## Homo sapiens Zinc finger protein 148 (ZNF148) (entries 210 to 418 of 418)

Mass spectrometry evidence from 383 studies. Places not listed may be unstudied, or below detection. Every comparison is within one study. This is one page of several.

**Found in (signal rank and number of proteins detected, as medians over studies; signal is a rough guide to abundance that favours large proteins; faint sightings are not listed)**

colon goblet cells: #4200 of 6800 (1 study)
bone marrow plasma cells: #3900 of 5900 (1 study)
transplanted colon organoids: #4200 of 6700 (1 study)
HT-29 cells: #4600 of 8300 (4 studies, 2300 to 5100)
cultured adipocytes: #4000 of 6000 (1 study)
memory T cells: #3800 of 5500 (1 study)
SK-MEL-2 cells: #4600 of 8000 (1 study)
Ramos cells: #4200 of 6700 (2 studies, 3700 to 4600)
iPSC-derived microglia: #4200 of 6700 (2 studies, 3500 to 4800)
liver: #4300 of 7000 (3 studies, 3700 to 4500)
ovarian tumor: #4600 of 8100 (2 studies, 3800 to 5400)
iPSC-derived endothelial cells: #4300 of 6700 (1 study)
renal proximal tubular epithelial cells (Homo sapiens with BK polyomavirus): #4500 of 7500 (1 study)
MV4-11 cells: #4500 of 7400 (3 studies, 3800 to 4800)
HUVEC: #4800 of 8500 (3 studies, 4100 to 6100)
OPM-2 cells: #4700 of 8100 (1 study)
HFFF2 cells: #4300 of 6700 (1 study)
PSN1 cells: #5000 of 8900 (1 study)
leukemic stem/progenitor cells: #4700 of 7800 (1 study)
OCI-AML5 cells: #4100 of 5900 (1 study)
UT-7 cells: #4100 of 5900 (1 study)
Huh7 cells (Homo sapiens with MERS coronavirus): #4400 of 6900 (1 study)
K562 cells: #4500 of 7000 (8 studies, middle half 4000 to 4700)
urothelial cells (Homo sapiens with BK polyomavirus): #4700 of 7500 (1 study)
foreskin fibroblasts: #5100 of 9000 (1 study)
glioblastoma cells: #5000 of 8700 (2 studies, 4500 to 5600)
2-cell embryo: #4200 of 6100 (1 study)
aortic endothelial cells: #5000 of 8600 (1 study)
A549 cells (Homo sapiens with Simian adenovirus Y25 with Severe acute respiratory syndrome coronavirus 2): #4300 of 6400 (1 study)
PC-3 cells: #4700 of 7500 (3 studies, 3800 to 5100)
hESC-derived organoids: #4600 of 7200 (1 study)
brain endothelial cells: #5000 of 8500 (1 study)
MEG-01 cells: #4700 of 7400 (1 study)
MCF10A cells: #4600 of 7300 (4 studies, 2100 to 5400)
BJ-5ta cells: #4400 of 6400 (1 study)
T47D cells: #4500 of 6900 (1 study)
renal proximal tubular epithelial cells: #4700 of 7500 (1 study)
embryoid bodies: #5200 of 9000 (1 study)
kidney endothelial cells: #5000 of 8500 (1 study)
neural stem cells: #5000 of 8400 (2 studies, 3700 to 6300)
urothelial cells: #4800 of 7500 (1 study)
MDA-MB-231 cells: #4800 of 7700 (7 studies, 3200 to 5300)
kidney tubular epithelial cells: #5400 of 9200 (1 study)
T-REx-293 cells: #5300 of 8900 (1 study)
skin tumor: #4500 of 6500 (1 study)
MEL202 R625G-DEG cells: #5000 of 7900 (1 study)
AsPC-1 cells: #4600 of 6700 (1 study)
LP-1 cells: #5100 of 8100 (1 study)
EBC-1 cells: #4800 of 7100 (1 study)
lung endothelial cells: #5300 of 8500 (1 study)
liver endothelial cells: #5300 of 8400 (1 study)
cardiac endothelial cells: #5300 of 8400 (1 study)
lentoid bodies: #5400 of 8700 (1 study)
QBI-293 cells: #4800 of 7000 (1 study)
HMy2.C1R cells: #5100 of 7700 (1 study)
embryonic stem cells: #5600 of 9300 (2 studies, 5400 to 5900)
OV81.2 cells: #5000 of 7200 (1 study)
iPSC-derived dopaminergic neurons: #5500 of 8800 (1 study)
blood outgrowth endothelial cells: #5400 of 8300 (1 study)
iPSC-derived macrophages: #5600 of 9100 (1 study)
induced pluripotent stem cells: #5100 of 7300 (1 study)
valve interstitial cells: #5300 of 7600 (1 study)
NCI-H2030 cells: #5400 of 7900 (1 study)
MAST109 cells: #5700 of 8700 (1 study)
Mast97 cells: #5700 of 8700 (1 study)
KCNR cells: #5800 of 8700 (1 study)
HEK293 Flp-In cells: #5800 of 8400 (1 study)
iPSC-derived cardiomyocytes: #7000 of 11000 (1 study)

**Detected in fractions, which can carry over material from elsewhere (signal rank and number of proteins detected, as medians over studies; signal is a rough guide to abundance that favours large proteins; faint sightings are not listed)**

Huh7 cells, nucleus: #770 of 4200 (1 study)
fibroblasts, nucleus: #1200 of 6600 (1 study)
U2OS cells, chromatin: #900 of 3600 (2 studies, 800 to 1000)
fibroblasts, nucleus (Homo sapiens with Murine respirovirus): #1200 of 6600 (1 study)
BEAS-2B cells, nucleus: #920 of 3600 (1 study)
engineered vascular tissue, ECM-enriched extract (guanidine): #1400 of 7800 (1 study)
RPE1 cells, chromatin: #1100 of 4600 (1 study)

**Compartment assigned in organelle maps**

nucleus: NCI-H1568 cells, NCI-H2009 cells, HEK293 cells, iNeurons
nucleus, including speckles: HCC827 cells, MCF7 cells, NCI-H322 cells, U251 cells

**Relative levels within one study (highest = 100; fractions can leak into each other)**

OCI-AML3 cells 100, SET-2 cells 90, HEL92.1.7 cells 88, U-937 cells 85, down to HL-60 cells 30
SH-4 cells 100, RPMI-7951 cells 67, SK-MEL-1 cells 39, A375 cells 37, down to SK-MEL-3 cells 22
CAL-33 cells 100, Jurkat cells 89, SK-N-AS cells 64, HEK293T cells 49
PH5CH hepatocytes 100, Huh7 cells 80, SNU-387 cells 75, Hep3B cells 66, down to HuH-6 cells 30
A431 cells 100, BLM cells 81, SK-MEL-147 cells 72, NCI-H1975 cells 71, down to K562 cells 28
Panc 10.05 cells 100, HPAC cells 79, PANC-1 cells 68, MIA PaCa-2 cells 64, down to AsPC-1 cells 25
HEK293 cells 100, RKO cells 68, GAMG cells 65, MCF7 cells 53, down to HepG2 cells 10
PH5CM-LTb1 cells 100, PH5CH-LTm cells 82, PH5CH cells 79, Huh7 cells 63, down to Huh-6 cells 24
fractions of neural stem cells: nucleus 100, whole 24, cytosol 10

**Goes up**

cortical organoids (IDMA medium) vs undifferentiated iPSCs, in 10-week cortical organoids differentiated from human induced pluripotent stem cells vs human induced pluripotent stem cells (UCLiOO017-A-1 line): quantified only in IDMA organoid (n=3)
embryoid body differentiation vs undifferentiated stem cells, in embryoid bodies differentiated from human H9 embryonic stem cells vs human H9 embryonic stem cells: 1.4× (n=3)
embryoid body differentiation vs undifferentiated stem cells, in embryoid bodies differentiated from human HS980 embryonic stem cells vs human HS980 embryonic stem cells: 1.5× (n=3)
cPDS vs untreated, in human HEK293T cells: 3.2× (n=5)
day 2 vs day 0 of neuronal differentiation, in H9 human embryonic stem cells differentiating into induced neurons by NGN2 induction: 1.6× (n=2)
day 4 vs day 0 of neuronal differentiation, in H9 human embryonic stem cells differentiating into induced neurons by NGN2 induction: 2.3× (n=2)
day 6 vs day 0 of neuronal differentiation, in H9 human embryonic stem cells differentiating into induced neurons by NGN2 induction: 2.6× (n=2)
day 8 vs day 0 of neuronal differentiation, in H9 human embryonic stem cells differentiating into induced neurons by NGN2 induction: 2.4× (n=2); this study has 2 more such comparisons
day 17 of differentiation vs day 0, in human induced pluripotent stem cells differentiated into keratinocytes in culture: 1.7× (n=5)
day 3 of neuronal differentiation vs undifferentiated iPSCs, in human KOLF2.1J iPSCs differentiated into neurons in culture: 1.6× (n=5)
day 7 of neuronal differentiation vs undifferentiated iPSCs, in human KOLF2.1J iPSCs differentiated into neurons in culture: 1.8× (n=5)
day 14 of neuronal differentiation vs undifferentiated iPSCs, in human KOLF2.1J iPSCs differentiated into neurons in culture: 1.7× (n=5)
day 21 of neuronal differentiation vs undifferentiated iPSCs, in human KOLF2.1J iPSCs differentiated into neurons in culture: 1.8× (n=5)
day 28 of neuronal differentiation vs undifferentiated iPSCs, in human KOLF2.1J iPSCs differentiated into neurons in culture: 1.6× (n=5)
day 5 vs day 3 of doxycycline-induced NGN3 differentiation, in human NGN3-inducible iPSC-derived neurons (NGN3m line) differentiated in culture: 1.8× (n=3)
day 4 of differentiation vs day 0 iPSCs, in human Ff-I01 iPSCs differentiated into hepatocyte-like cells in 2D culture: 2.1× (n=2)
day 7 of differentiation vs day 0 iPSCs, in human Ff-I01 iPSCs differentiated into hepatocyte-like cells in 2D culture: 2× (n=3)
day 11 of differentiation vs day 0 iPSCs, in human Ff-I01 iPSCs differentiated into hepatocyte-like cells in 2D culture: 2.4× (n=3)
day 13 of differentiation vs day 0 iPSCs, in human Ff-I01 iPSCs differentiated into hepatocyte-like cells in 2D culture: 2.8× (n=3); this study has 2 more such comparisons
4 days vs 0 min of differentiation, in human pluripotent stem cells differentiating into cerebral organoids: 1.6× (n=4)
8 days vs 0 min of differentiation, in human pluripotent stem cells differentiating into cerebral organoids: 1.8× (n=4)
40 nM bis-HTE-dd-cGAMP for 18 h vs untreated, in human THP-1 monocytic cells: 1.5× (n=4)
TA shRNA knockdown vs wild type (10 days), in human WaGa Merkel cell carcinoma cells: 3.6× (n=3)

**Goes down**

CR-1-31-B (10 nM, 36 h) vs DMSO, in human A375 melanoma cells: 1.8× (n=4)
EBV infection (4 days) vs uninfected, in primary B cells isolated from human peripheral blood and cultured: 1.5× (n=3)
EBV infection (7 days) vs uninfected, in primary B cells isolated from human peripheral blood and cultured: 1.5× (n=3)
EBV infection (14 days) vs uninfected, in primary B cells isolated from human peripheral blood and cultured: 1.5× (n=3)
EBV infection (28 days) vs uninfected, in primary B cells isolated from human peripheral blood and cultured: 1.4× (n=3)
STM METTL3 inhibitor vs DMSO, in secreted proteins in conditioned medium of cultured human cells: 2× (n=4)
5 µM FRB44 vs untreated, in patient-derived GNS166 glioma stem cells cultured as adherent neural stem cell cultures: 1.5× (n=4)
5 µM FRB56 vs untreated, in patient-derived GNS166 glioma stem cells cultured as adherent neural stem cell cultures: 1.9× (n=4)
CSC-enriched spheroids in serum-free 3D culture vs adherent parental cells in serum-containing medium, in human HCT116 colorectal cancer cells: 3× (n=3)
Inflachromene (5 days) vs untreated, in proliferative early-passage human IMR90 lung fibroblasts: 1.6× (n=3)
serum starvation (0.01% FBS, 1 day) vs complete medium, in proliferative early-passage human IMR90 lung fibroblasts: 1.5× (n=3)
iPSC 201B7 vs parental dermal fibroblasts, in human induced pluripotent stem cells 201B7 vs human dermal fibroblasts HDF1388 in culture: 1.7× (n=3)
LNCaP prostate cancer cells vs benign RWPE-1 cells, both in MEM, in human LNCaP prostate cancer cells vs human RWPE-1 benign prostate epithelial cells: 1.6× (n=3)
wheldone (1 µM, 24 h) vs DMSO, in human OV231 ovarian cancer cells: 1.5× (n=3)
PC3 prostate cancer cells vs benign RWPE-1 cells, both in MEM, in human PC3 prostate cancer cells vs human RWPE-1 benign prostate epithelial cells: 1.7× (n=3)
day 18 vs day 0 of neuronal induction, 2D culture, in human ReNcell neural stem cells differentiated into neurons: 1.3× (n=2)
day 18 vs day 0 of neuronal induction, 3D culture, in human ReNcell neural stem cells differentiated into neurons: 1.5× (n=2)
10 µM TBBPA vs DMSO (8 days), in in vitro differentiated human SGBS adipocytes: 1.5× (n=4)
FT671 vs DMSO, undifferentiated, in human SH-SY5Y neuroblastoma cells: 1.7× (n=3)
differentiation for 10 days vs undifferentiated, wild type, in human SH-SY5Y neuroblastoma cells: 1.9× (n=3)

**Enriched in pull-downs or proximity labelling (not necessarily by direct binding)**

N-terminal miniTurbo-SOX10 pull-down vs NLS-miniTurbo control, in streptavidin pull-downs of biotinylated proteins from human A375 melanoma cells expressing miniTurbo-tagged SOX10 vs streptavidin pull-downs of biotinylated proteins from human A375 melanoma cells expressing nuclear-localized miniTurbo: quantified only in mT-SOX10 (n=3)
BRD9-TurboID vs mCherry-TurboID control, in streptavidin pull-downs of biotinylated proteins from human A549 cells expressing BRD9-TurboID vs streptavidin pull-downs of biotinylated proteins from human A549 cells expressing mCherry-TurboID: 2× (n=3)
anti-SND1 pull-down vs IgG, SARS-CoV-2 infected cells, in co-immunoprecipitations from human A549-ACE2 cells: 2.1× (n=2)
PU.1-BirA vs NLS-BirA, in BirA fusion streptavidin pull-downs from human CTV-1 cells: 2.5× (n=3)
PU.1 ΔQ-BirA vs NLS-BirA, in BirA fusion streptavidin pull-downs from human CTV-1 cells: 2.2× (n=3)
EZH2 pull-down vs IgG control, in anti-EZH2 pull-downs from human DIPG007 diffuse midline glioma cells vs anti-IgG control pull-downs from human DIPG007 diffuse midline glioma cells: 2.1× (n=3)
RING1B pull-down vs IgG control, cycling cells, in anti-RING1B pull-downs from human fibroblasts vs anti-IgG pull-downs from human fibroblasts: quantified only in Cycling RING1B (n=3)
RING1B pull-down vs IgG control, quiescent cells, in anti-RING1B pull-downs from human fibroblasts vs anti-IgG pull-downs from human fibroblasts: quantified only in Quiescent RING1B (n=3)
BirA*-GR pull-down vs BirA* alone, both with dexamethasone, in BioID streptavidin pull-downs of BirA*-GR from human Flp-In T-REx 293 cells vs streptavidin pull-downs of BirA* control from human Flp-In T-REx 293 cells: 5.1× (n=2)
BirA-ADAR1 p110 EAA mutant vs BirA-GFP, both poly(I:C) treated, in BioID proximity-labeling pull-downs from human Flp-In T-REx 293 cells: quantified only in p110 EAA poly(I:C) (n=3)
TurboID-PARP7 pull-down vs parental cells without TurboID, in streptavidin pull-downs of biotinylated proteins from human HAP1 cells: quantified only in TurboID-PARP7 (n=3)
base-edited endogenous p53-BirA* fusion vs uncut T2A-BirA* cells (no guide RNA), in streptavidin pull-downs from human HCT116 cells: 3.6× (n=3)
KAT6A wild-type pull-down vs GFP alone, in anti-FLAG pull-downs from human HEK293 cells stably expressing FLAG-HA-tagged proteins: quantified only in KAT6A wild-type (n=2)
KAT6A WH1 KQ-AA mutant pull-down vs GFP alone, in anti-FLAG pull-downs from human HEK293 cells stably expressing FLAG-HA-tagged proteins: quantified only in KAT6A WH1 mutant (n=3)
EPOP L40A pull-down vs GFP alone, in anti-FLAG pull-downs from human HEK293 cells stably expressing FLAG-HA-EPOP vs anti-FLAG pull-downs from human HEK293 cells stably expressing FLAG-HA-GFP: 4.3× (n=4)
EHMT2-BirA*Flag pull-down vs BirA*Flag alone, in streptavidin pull-downs from human HEK293 cells: 7.9× (n=3)
BirA*Flag-tLT330 pull-down vs BirA*Flag alone, in streptavidin pull-downs from human HEK293 cells: 3× (n=3)
tLT330-BirA*Flag pull-down vs BirA*Flag alone, in streptavidin pull-downs from human HEK293 cells: 4.9× (n=3)
N-terminal BirA-PAX3-FOXO1 proximity labelling vs BirA alone, in streptavidin pull-downs of biotinylated proteins from human HEK293T cells: 4.6× (n=4)
C-terminal BirA-PAX3-FOXO1 proximity labelling vs BirA alone, in streptavidin pull-downs of biotinylated proteins from human HEK293T cells: 4.3× (n=4)
GFP-TRIB2 pull-down vs GFP alone, in anti-GFP pull-downs from human HEK293T cells transiently expressing GFP-fusion proteins: quantified only in TRIB2 (n=3)
MAFG miniTurbo pull-down (DMSO) vs NLS-miniTurbo control, in streptavidin pull-downs of biotinylated proteins from human HEK293T cells expressing miniTurbo fusions: 22× (n=2)
ZNF746 miniTurbo pull-down (DMSO) vs NLS-miniTurbo control, in streptavidin pull-downs of biotinylated proteins from human HEK293T cells expressing miniTurbo fusions: 33× (n=3)
MYB ChIP vs IgG ChIP, both dTAG-treated, in ChIP pull-downs of crosslinked chromatin from human Jurkat cells: quantified only in dTAG MYB (n=4)
StcE E447D pull-down vs unenriched lysate, in StcE E447D mucin pull-downs from human K562 leukemia cell lysate vs human K562 leukemia cell lysate: 9.2× (n=3)
H3K9me3-targeted ProtA-Turbo vs IgG-targeted control, in streptavidin pull-downs after antibody-targeted ProtA-Turbo biotinylation in human MCF7 cells: 2.8× (n=3)
ERα-Flag BAR without doxycycline vs with doxycycline (ERα-Flag silenced), in anti-Flag BAR pull-downs from human MCF7-Tet-Off cells with inducible ERα-Flag: 4.7× (n=3)
IFNAR2-TurboID vs Lyn11-GFP-TurboID, no IFN-α2, in streptavidin pull-downs of biotinylated proteins from human MRC-5/hTERT lung fibroblasts expressing TurboID fusions: quantified only in IFNAR2 0 min (n=3)
IFNAR2-TurboID vs Lyn11-GFP-TurboID, both with IFN-α2 for 20 min, in streptavidin pull-downs of biotinylated proteins from human MRC-5/hTERT lung fibroblasts expressing TurboID fusions: quantified only in IFNAR2 20 min (n=3)
IFNAR2-TurboID vs Lyn11-GFP-TurboID, both with IFN-α2 for 60 min, in streptavidin pull-downs of biotinylated proteins from human MRC-5/hTERT lung fibroblasts expressing TurboID fusions: quantified only in IFNAR2 60 min (n=3)
IRF9-TurboID vs TurboID-GFP, both with IFN-α2 for 20 min, in streptavidin pull-downs of biotinylated proteins from human MRC-5/hTERT lung fibroblasts expressing TurboID fusions: 4× (n=3); this study has 2 more such comparisons
C/EBPα p42-BirA vs BirA alone, in neutravidin pull-downs of biotinylated proteins from human NB4 cells expressing BirA ligase: 8× (n=8)
C/EBPα p30-BirA vs BirA alone, in neutravidin pull-downs of biotinylated proteins from human NB4 cells expressing BirA ligase: 4.7× (n=4)
EZH2 ProtA-TurboID vs IgG control, after DMSO, in human NCI-H69 small cell lung cancer cells: 2.8× (n=3)
TurboID-CSN5 with biotin vs without biotin, in streptavidin pull-downs from human RPMI8226 cells expressing TurboID-CSN5: 2.3× (n=3)
myc-BirA*-TLE1 proximity labelling vs myc-BirA* alone, in streptavidin pull-downs from human U2OS cells expressing myc-BirA* constructs: 3.7× (n=2)
myc-BirA*-TLE3 proximity labelling vs myc-BirA* alone, in streptavidin pull-downs from human U2OS cells expressing myc-BirA* constructs: 2.9× (n=2)
anti-SUMO2/3 IP vs control IgG IP, in wild-type cells, in immunoprecipitates from human U2OS cells: quantified only in WT SUMO2/3 IP (n=3)
anti-SUMO2/3 IP vs control IgG IP, in SENP3 knockout cells, in immunoprecipitates from human U2OS cells: quantified only in KO SUMO2/3 IP (n=3)
SUMO2/3 pull-down vs IgG control pull-down, vehicle-treated, in RIME chromatin pull-downs from human VCaP cells: quantified only in SUMO DMSO vehicle (n=3)

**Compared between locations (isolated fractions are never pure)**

nucleus vs cytosol, resting cells, in Homo sapiens CD4+ T cells: 9.4× higher (n=3)
nucleus vs cytoplasm in mock-infected cells, in Homo sapiens cultured cells: quantified only in mock nucleus (n=4)
nuclear vs cytoplasmic fraction, mock-infected, in Homo sapiens foreskin fibroblasts: quantified only in Nucleus mock (n=3)
HepG2 cells vs PH5CH hepatocytes, in Homo sapiens: 3.1× lower (n=3)
HLE cells vs PH5CH hepatocytes, in Homo sapiens: 1.8× lower (n=3)
nucleus vs whole cell input, in human neural stem cells: 4× higher (n=4)
nucleus vs cytosol, in human neural stem cells: 8.3× higher (n=4)

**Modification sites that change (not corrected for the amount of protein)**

K219 acetylation (Q9UQR1): HDAC3 knockout with catalytically inactive HDAC3 vs wild type, in human HAP1 cells: 1.4× lower (n=3)
K342 acetylation (Q9UQR1): MS-275 (3 µM, 24 h) vs untreated, in human HAP1 cells: 1.4× lower (n=3)
S301 phosphorylation (Q9UQR1): cisplatin for 24 h vs untreated, V5 control cells, in human OVCAR5 ovarian cancer cells: 1.9× higher (n=4)
S306 phosphorylation (Q9UQR1): cisplatin for 24 h vs untreated, V5-CT45 cells, in human OVCAR5 ovarian cancer cells: 3.1× lower (n=4)
S412 phosphorylation (Q9UQR1): 30 min anti-IgM stimulation vs unstimulated, both with DMSO solvent, in human BL-2 Burkitt lymphoma cells: 1.6× higher (n=2)
S412 phosphorylation (Q9UQR1): 10% serum (10 min) vs untreated, in human BT-474 cells: 1.8× higher (n=4)
S412 phosphorylation (Q9UQR1): 10% serum (10 min) vs untreated, in human cardiac myocytes (HCM) in culture: 1.9× higher (n=4)
S412 phosphorylation (Q9UQR1): 10% serum (10 min) vs untreated, in human DLD-1 cells: 2.3× higher (n=4)
S412 phosphorylation (Q9UQR1): FGF4 (1 h) vs untreated, in human MCF-7 breast cancer cells: 2.8× higher (n=3)
S412 phosphorylation (Q9UQR1): MRTX1257 (24 h) vs DMSO, in human MIA PaCa-2 pancreatic cancer cells: 1.3× lower (n=4)
S412 phosphorylation (Q9UQR1): cisplatin for 24 h vs untreated, V5-CT45 cells, in human OVCAR5 ovarian cancer cells: quantified only in CT45 untreated (n=4)
S412 phosphorylation (Q9UQR1): vvDD-IL2 vaccinia virus infection vs mock, in human PANC-1 pancreatic carcinoma cells: 1.3× higher (n=4)
S412 phosphorylation (Q9UQR1): copanlisib (24 h) vs vehicle control (24 h), in human pancreatic ductal adenocarcinoma cells: 1.8× higher (n=3)
S412 phosphorylation (Q9UQR1): copanlisib plus subasumstat (24 h) vs vehicle control (24 h), in human pancreatic ductal adenocarcinoma cells: 1.5× higher (n=3)
S412 phosphorylation (Q9UQR1): okadaic acid vs untreated, in human retinal pigment epithelial cells: 1.5× higher (n=3)
S412 phosphorylation (Q9UQR1): 4 days vs 0 min of differentiation, in human pluripotent stem cells differentiating into cerebral organoids: 1.5× higher (n=4)
S412 phosphorylation (Q9UQR1): 8 days vs 0 min of differentiation, in human pluripotent stem cells differentiating into cerebral organoids: 1.8× higher (n=4)
S51 phosphorylation (Q9UQR1): 10% serum (10 min) vs untreated, in human DLD-1 cells: 3.1× higher (n=4)
S665 phosphorylation (Q9UQR1): 10% serum (10 min) vs untreated, in human cardiac myocytes (HCM) in culture: 6.8× higher (n=4)
S665 phosphorylation (Q9UQR1): okadaic acid vs untreated, in human retinal pigment epithelial cells: 1.6× lower (n=3)
S665 phosphorylation (Q9UQR1): 4 days vs 0 min of differentiation, in human pluripotent stem cells differentiating into cerebral organoids: 1.9× higher (n=4)
S665 phosphorylation (Q9UQR1): 8 days vs 0 min of differentiation, in human pluripotent stem cells differentiating into cerebral organoids: 2.4× higher (n=4)
S783 phosphorylation (Q9UQR1): DYRK1B-SFB overexpression (doxycycline, 36 h) vs DYRK1B control line, in human RPE1 epithelial cells: 1.8× lower (n=2)
S784 phosphorylation (Q9UQR1): vvDD-IL2 vaccinia virus infection vs mock, in human PANC-1 pancreatic carcinoma cells: 1.3× higher (n=4)
S784 phosphorylation (Q9UQR1): kinase-dead DYRK1A(K188R)-SFB vs wild-type DYRK1A-SFB overexpression, in human RPE-1 retinal pigment epithelial cells: 1.5× lower (n=4)
S784 phosphorylation (Q9UQR1): 4 days vs 0 min of differentiation, in human pluripotent stem cells differentiating into cerebral organoids: 1.6× higher (n=4)
S784 phosphorylation (Q9UQR1): 8 days vs 0 min of differentiation, in human pluripotent stem cells differentiating into cerebral organoids: 2× higher (n=4)
T305 phosphorylation (Q9UQR1): 4 days vs 0 min of differentiation, in human pluripotent stem cells differentiating into cerebral organoids: 1.9× higher (n=4)
T305 phosphorylation (Q9UQR1): 8 days vs 0 min of differentiation, in human pluripotent stem cells differentiating into cerebral organoids: 2.6× higher (n=4)
T410 phosphorylation (Q9UQR1): 30 min anti-IgM stimulation vs unstimulated, both with DMSO solvent, in human BL-2 Burkitt lymphoma cells: 3.3× higher (n=2)
T670 phosphorylation (Q9UQR1): 10% serum (10 min) vs untreated, in human cardiac myocytes (HCM) in culture: 6.9× higher (n=4)
T670 phosphorylation (Q9UQR1): vvDD-IL2 vaccinia virus infection vs mock, in human PANC-1 pancreatic carcinoma cells: 1.7× lower (n=4)
Y345 and/or Y349 phosphorylation (Q9UQR1): vvDD-IL2 vaccinia virus infection vs mock, in human PANC-1 pancreatic carcinoma cells: 1.4× lower (n=4)